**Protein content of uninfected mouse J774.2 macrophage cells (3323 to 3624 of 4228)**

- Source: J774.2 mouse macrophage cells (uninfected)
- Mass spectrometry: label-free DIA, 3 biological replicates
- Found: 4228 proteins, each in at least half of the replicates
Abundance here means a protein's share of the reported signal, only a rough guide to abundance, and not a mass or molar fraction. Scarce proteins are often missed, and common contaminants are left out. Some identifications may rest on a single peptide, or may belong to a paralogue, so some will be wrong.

| gene | abundance (ppm) |
| --- | --- |
| Riox1 | 19 |
| Gyg1 | 19 |
| Polr2g | 19 |
| Pdrg1 | 19 |
| Parp12 | 19 |
| Polb | 19 |
| Hsdl1 | 19 |
| Sra1 | 19 |
| Zwilch | 19 |
| Fli1 | 19 |
| Ptpn2 | 19 |
| Trip13 | 19 |
| FRRS1 | 19 |
| Krr1 | 19 |
| Atrx | 19 |
| Cdc23 | 19 |
| Toe1 | 19 |
| Aars2 | 19 |
| Fam114a2 | 19 |
| Eps15 | 19 |
| Utp3 | 19 |
| Top2b | 19 |
| Mbd2 | 19 |
| Dcp1a | 19 |
| Chd1 | 19 |
| Ccnh | 19 |
| Prmt7 | 19 |
| Lnpk | 19 |
| Dnajb12 | 19 |
| Acsf2 | 19 |
| Speg | 19 |
| Gstk1 | 19 |
| Tasl | 18 |
| Prpf38a | 18 |
| Rbm12 | 18 |
| Pacc1 | 18 |
| Aifm2 | 18 |
| Lat2 | 18 |
| Lair1 | 18 |
| Macrod1 | 18 |
| Orc4 | 18 |
| Spp1 | 18 |
| Cmtr1 | 18 |
| Nipsnap2 | 18 |
| Fsaf1 | 18 |
| Ampd3 | 18 |
| Pspc1 | 18 |
| Man2c1 | 18 |
| Knstrn | 18 |
| Trmt61a | 18 |
| Mink1 | 18 |
| Fhod1 | 18 |
| Cd81 | 18 |
| Inf2 | 18 |
| Smc5 | 18 |
| Tor1a | 18 |
| Man2b2 | 18 |
| Nhlrc3 | 18 |
| Rexo4 | 18 |
| Gtf2e1 | 18 |
| Abcb1b | 18 |
| Rrp9 | 18 |
| Uxt | 18 |
| Cdk5 | 18 |
| Tox3/Tox4 | 18 |
| Q922M7 | 18 |
| Nudt2 | 18 |
| Spc25 | 18 |
| Nsd2 | 18 |
| Nol11 | 18 |
| Wdr11 | 18 |
| Ireb2 | 18 |
| Itm2b | 18 |
| Slc12a7 | 18 |
| Plscr1 | 18 |
| Nosip | 18 |
| Qrich1 | 18 |
| Ube4b | 18 |
| Trappc5 | 18 |
| Srfbp1 | 18 |
| Ptpre | 18 |
| Parp10 | 18 |
| Polr3f | 18 |
| Tipin | 18 |
| Custos | 18 |
| Rbm19 | 18 |
| Tmed3 | 18 |
| Cox15 | 18 |
| Mepce | 18 |
| Slc38a10 | 18 |
| IntS13 | 18 |
| Ccnt1 | 18 |
| Pik3r4 | 18 |
| Tbrg4 | 18 |
| Dlgap5 | 18 |
| Tprkb | 18 |
| Nol7 | 18 |
| Mon2 | 18 |
| Q8R3Y5 | 18 |
| Dgcr8 | 18 |
| Mcat | 17 |
| Rab5b | 17 |
| Mrm3 | 17 |
| Slc25a32 | 17 |
| Gipc1 | 17 |
| Zmiz1 | 17 |
| Endod1 | 17 |
| Fdx1 | 17 |
| Ctu1 | 17 |
| Jmjd1c | 17 |
| Plxna1 | 17 |
| Rbm10 | 17 |
| Ikbke | 17 |
| Q8K039 | 17 |
| Anapc1 | 17 |
| Arhgap10 | 17 |
| Dnajc21 | 17 |
| Vps18 | 17 |
| Pi4k2a | 17 |
| Rbm38 | 17 |
| Gripap1 | 17 |
| Thtpa | 17 |
| Gins2 | 17 |
| Cog3 | 17 |
| Mrrf | 17 |
| Mindy1 | 17 |
| Kntc1 | 17 |
| Anapc7 | 17 |
| Ilvbl | 17 |
| Ifitm2 | 17 |
| Carnmt1 | 17 |
| RO60 | 17 |
| Incenp | 17 |
| Jun | 17 |
| Fmr1 | 17 |
| Cpne8 | 17 |
| Eif4e3 | 17 |
| Ccdc50 | 17 |
| Adissp | 17 |
| Arfgef1 | 17 |
| Galns | 17 |
| Mrtfa | 17 |
| Ddx31 | 17 |
| Gfm2 | 17 |
| Rpl37 | 17 |
| Chmp6 | 17 |
| Tab1 | 17 |
| Dido1 | 17 |
| Polr1d | 17 |
| Flot2 | 17 |
| Golim4 | 17 |
| Mrpl33 | 17 |
| Pnpo | 17 |
| Gga3 | 17 |
| Slc7a8 | 17 |
| Jak1 | 17 |
| Mrpl10 | 17 |
| Sap130 | 17 |
| Cip2a | 17 |
| Fundc1 | 17 |
| Erbin | 17 |
| Dok1 | 17 |
| Hbs1l | 17 |
| Bsdc1 | 17 |
| Acot13 | 17 |
| Ccdc12 | 16 |
| Isoc2a | 16 |
| Dnajc17 | 16 |
| Dtymk | 16 |
| Prcp | 16 |
| Phyh | 16 |
| Ppfibp1 | 16 |
| Sdad1 | 16 |
| Ugdh | 16 |
| Q6PIU9 | 16 |
| Uprt | 16 |
| Znf330 | 16 |
| Pip5k1c | 16 |
| Tlk2 | 16 |
| Riok3 | 16 |
| Serhl | 16 |
| Vti1b | 16 |
| Ylpm1 | 16 |
| Dusp12 | 16 |
| Tmtc3 | 16 |
| Pofut1 | 16 |
| Hmmr | 16 |
| Stard4 | 16 |
| Mphosph6 | 16 |
| Tmem168 | 16 |
| Q8C5K5 | 16 |
| Sphk2 | 16 |
| Ahcyl2 | 16 |
| Serpinf1 | 16 |
| Ikzf1 | 16 |
| Dtx3l | 16 |
| Samsn1 | 16 |
| Dennd4c | 16 |
| Ric8a | 16 |
| Sel1l | 16 |
| Tradd | 16 |
| Tap2 | 16 |
| Cdca8 | 16 |
| Nemf | 16 |
| Dhx29 | 16 |
| Cep170 | 16 |
| Ranbp9 | 16 |
| Pias1/Pias2 | 16 |
| Gosr1 | 15 |
| Acox3 | 15 |
| Aak1 | 15 |
| Ddrgk1 | 15 |
| Cdc42se1 | 15 |
| Ppie | 15 |
| Htra2 | 15 |
| Nipbl | 15 |
| Ifi211 | 15 |
| Slc30a1 | 15 |
| Ergic3 | 15 |
| Q9CWU4 | 15 |
| Fhip2a | 15 |
| Dbr1 | 15 |
| Mcfd2 | 15 |
| Ndufs7 | 15 |
| Orc2 | 15 |
| Mtfr1l | 15 |
| Ppfia2 | 15 |
| Ube2h | 15 |
| Rabggtb | 15 |
| Cdc16 | 15 |
| Clybl | 15 |
| Nol10 | 15 |
| Abhd14b | 15 |
| Pc | 15 |
| Tfdp1 | 15 |
| Txnip | 15 |
| Osbpl2 | 15 |
| Adam10 | 15 |
| Ryr3/Ryr2 | 15 |
| Anapc2 | 15 |
| Scyl2 | 15 |
| Gpr108 | 15 |
| Pip4k2b | 15 |
| Timm8b | 15 |
| Pign | 15 |
| Lpp | 15 |
| Dnajb6/Dnajb7 | 15 |
| Rabgap1 | 15 |
| Taf10 | 15 |
| Tmem115 | 15 |
| Rpp40 | 15 |
| Tmod2 | 15 |
| Gga2 | 15 |
| Uqcc1 | 15 |
| Dtd2 | 15 |
| Mcu | 15 |
| Cd86 | 15 |
| Akap13 | 15 |
| Atxn3 | 15 |
| Proser1 | 15 |
| Frmd8 | 15 |
| Fv4 | 15 |
| Dnajc5 | 15 |
| Ppm1b | 15 |
| Champ1 | 14 |
| Ccl4 | 14 |
| Fahd1 | 14 |
| Retreg1 | 14 |
| Ddhd2 | 14 |
| Pi4kb | 14 |
| Ndc80 | 14 |
| Stat6 | 14 |
| Lpcat2 | 14 |
| Hmgcr | 14 |
| Nisch | 14 |
| Kcmf1 | 14 |
| Ctss | 14 |
| Mtmr2 | 14 |
| Poglut2 | 14 |
| Nkrf | 14 |
| Pikfyve | 14 |
| Psme3ip1 | 14 |
| Ppp1r12c | 14 |
| Ppil2 | 14 |
| Utp11 | 14 |
| Qsox2 | 14 |
| Elof1 | 14 |
| Ankrd44 | 14 |
| Eya3 | 14 |
| Smg9 | 14 |
| Dennd4b | 14 |
| Plekho1 | 14 |
| Chlsn | 14 |
| Jmjd6 | 14 |
| Prmt6 | 14 |
| Mocs3 | 14 |
| Zc3h4 | 14 |
| Tcf25 | 14 |
| Itgb5 | 14 |
| Scarb1 | 14 |
| Xrcc1 | 14 |
| Pelo | 14 |